Alpha-amylase 1 (Amy1) in Mus musculus [P00687]

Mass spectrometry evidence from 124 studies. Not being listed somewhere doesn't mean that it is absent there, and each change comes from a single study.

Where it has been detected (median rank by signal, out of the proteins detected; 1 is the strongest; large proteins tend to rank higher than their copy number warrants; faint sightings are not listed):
saliva	#4 of 2700 (1 study)
submandibular gland	#51 of 3900 (1 study)
oral lavage	#14 of 200 (1 study)
sublingual gland	#98 of 3900 (1 study)
seminal vesicle fluid	#86 of 530 (2 studies, 37 to 130)
feces	#130 of 990 (1 study)
urine	#120 of 610 (5 studies, 28 to 210)
ascites	#240 of 1500 (2 studies, 160 to 330)
blood serum	#160 of 520 (5 studies, 90 to 220)
bronchoalveolar lavage fluid	#350 of 1900 (2 studies, 280 to 430)
synovial fluid	#380 of 2000 (1 study)
blood plasma	#190 of 450 (16 studies, middle half 170 to 230)
blood plasma (Mus musculus with Candida albicans)	#210 of 450 (1 study)
cerebrospinal fluid	#380 of 1500 (6 studies, 270 to 510)
afferent mesenteric lymph	#210 of 330 (1 study)
pancreas	#990 of 2700 (5 studies, 2 to 2600)
calvaria	#1500 of 4600 (1 study)
cardiomyocytes	#1900 of 5500 (1 study)
skeletal muscle	#1900 of 4100 (4 studies, 1700 to 5700)
bloodstream-form parasites (Trypanosoma brucei brucei with Mus musculus)	#2200 of 5300 (1 study)
epididymal white adipose tissue	#2200 of 5300 (2 studies, 2100 to 2400)
gonadal adipose tissue	#2500 of 6400 (1 study)
subcutaneous adipose tissue	#3000 of 8700 (1 study)
Hoxb8-FL cells	#1700 of 2600 (1 study)
rectus femoris muscle	#1800 of 2700 (1 study)
soleus muscle	#2200 of 3900 (2 studies, 1800 to 2600)
quadriceps muscle	#2300 of 4200 (2 studies, 1600 to 3100)
colon (Mus musculus with Citrobacter rodentium)	#2500 of 4700 (1 study)
liver	#2800 of 5700 (35 studies, middle half 2300 to 3300)
heart	#2800 of 5500 (2 studies, 2100 to 3500)
visceral adipose tissue	#3500 of 8700 (1 study)
gastrocnemius muscle	#2400 of 4100 (3 studies, 1400 to 3100)
subcutaneous white adipose tissue	#2900 of 5900 (2 studies, 2500 to 3300)
kidney	#3200 of 6800 (3 studies, 2600 to 5300)
diaphragm	#3000 of 6100 (1 study)
brown adipose tissue	#3200 of 6000 (4 studies, 1900 to 4000)
stomach	#3500 of 7400 (2 studies, 2400 to 4600)
right atrium	#3200 of 5500 (1 study)
adipose tissue	#3500 of 6500 (1 study)
left atrium	#3400 of 5500 (1 study)
hepatocytes	#3800 of 6600 (3 studies, 2200 to 4300)
aorta	#3400 of 4800 (1 study)
large intestine	#4200 of 7300 (1 study)
spleen	#4300 of 7600 (2 studies, 3500 to 5000)
jejunum	#4400 of 7600 (2 studies, 3700 to 5100)
lung	#4300 of 7000 (3 studies, 960 to 5700)
forearm bone	#4400 of 6400 (1 study)
mammary xenograft tumor (Homo sapiens with Mus musculus)	#5200 of 8100 (1 study)

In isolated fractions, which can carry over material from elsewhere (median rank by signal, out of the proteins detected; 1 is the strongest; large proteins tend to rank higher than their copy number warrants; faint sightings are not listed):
feces, extracellular proteins (Mus musculus with microbial community)	#93 of 370 (1 study)
cultured cancer cell lines, extracellular vesicles	#200 of 1400 (1 study)
blood serum, HDL	#160 of 610 (1 study)
primary hepatocytes, culture medium	#430 of 2900 (1 study)
bone marrow neutrophils, neutrophil extracellular traps (Mus musculus with SFTS virus)	#1200 of 4200 (1 study)

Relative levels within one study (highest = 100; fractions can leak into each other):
skeletal muscle 100, stomach 72, subcutaneous white adipose tissue 68, gonadal adipose tissue 67, down to large intestine 29
dorsal root ganglion 100, sciatic nerve 50, paw skin 16

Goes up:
adenine-induced chronic kidney disease vs control diet, both vehicle-treated, in tibial bone marrow of adult male C57BL/6JCrl mice: 1.8× (n=5)
Emc3 knockout vs floxed control, in brown adipose tissue of mice: 1.7× (n=3)
4 weeks vs 1 week of age, in kidney of C57BL/6J mice: 1.7× (n=10)
ischemia-reperfusion injury vs sham, both on control diet, in kidney of male mice: 7.7× (n=3)
ischemia-reperfusion injury vs sham, both on methionine-deprived diet, in kidney of male mice: 2.7× (n=3)
4 weeks vs 1 week of age, in liver of C57BL/6J mice: 2.3× (n=10)
p62 S351A knock-in vs p62 wild type, both with hepatocyte Atg7 knockout, in cytoplasmic fraction of livers from 3-month-old C57BL/6 mice: 2.5×
p62 T352A knock-in vs p62 wild type, both with hepatocyte Atg7 knockout, in cytoplasmic fraction of livers from 3-month-old C57BL/6 mice: 3.1×
corneal abrasion (18 h) vs basal, in Pax6+/- mutant mice, in tears of adult female mice: quantified only in Female mutant abraded (n=5)
proximal tubule megalin deletion vs Cre-negative control, before cardiac arrest and CPR, in 24 h urine collections from adult LRP2(fl/fl);apoE-Cre mice: 5.9× (n=2)

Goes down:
anti-IgM + IL-4 (40 h) vs naive, in B cells purified from lymph nodes of adult C57BL/6 mice: quantified only in naive (n=3)
5 days after Trypanosoma brucei brucei infection vs before infection, in control Black mice, in blood plasma of C57BL/6 (Black) mice: 3.7× (n=4)
5 days after Trypanosoma brucei brucei infection vs before infection, in haptoglobin-knockout mice, in blood plasma of haptoglobin-knockout mice: 2× (n=4)
12 days after Trypanosoma brucei brucei infection vs before infection, in control Black mice, in blood plasma of C57BL/6 (Black) mice: 2× (n=3)
high-fat diet vs normal chow diet, in interscapular brown adipose tissue of mice: 1.4× (n=4)
muscle-specific Taz knockout vs wild type, both on high-fat control diet, in gastrocnemius muscle of adult male mice: 2.1× (n=5)
muscle-specific Taz knockout vs wild type, both on high-fat diet with fish oil, in gastrocnemius muscle of adult male mice: 1.8× (n=4)
COX10 knockout vs wild type, in gastrocnemius muscle of adult male mice: 2.3× (n=3)
medium from Atg7 knockout adipocytes vs medium from wild type adipocytes, both on high-fat diet, in medium conditioned for 24 h by gonadal white adipose tissue adipocytes from high-fat-diet-fed mice: 3.4× (n=4)
methionine-deprived diet vs control diet, both after ischemia-reperfusion injury, in kidney of male mice: 1.7× (n=3)
hepatocyte Tsc1 knockout with RagA GTP vs wild type, in livers of adult female mice after 24 h fasting: 2.1× (n=4)
advanced NASH (fibrotic) vs normal, in liver of mice: 1.9× (n=8)
high-fat diet vs regular chow diet, 6 months, in liver of Ldlr-deficient mice: 1.9× (n=6)
liver-specific Lonp1 knockout vs wild type, in liver of mice: 2.2× (n=3)
hepatocyte-specific Atg7 knockout vs control, in cytoplasmic fraction of livers from 3-month-old C57BL/6 mice: 2.4×
C26 tumour-bearing cachexia vs PBS control, both vehicle-treated, in liver of adult male CD2F1 mice: 2.2× (n=4)
high-fat diet in low responders vs control diet, in visceral white adipose tissue of adult male C57BL/6 mice: 1.7× (n=6)

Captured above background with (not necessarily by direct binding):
LysoTag lysosome IP vs mock IP, wild-type VPS35, in anti-HA pull-downs from immortalized mouse embryonic fibroblasts: quantified only in WT lysosome IP (n=6)

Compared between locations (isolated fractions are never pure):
dorsal spinal cord vs dorsal root ganglia, in Mus musculus: quantified only in DRG (n=6)
kidney vs liver, ZT10, in Mus musculus nuclear extract: 2.2× lower (n=3)
left atrium vs left ventricle, in heart tissue of mice: 3.1× higher (n=3)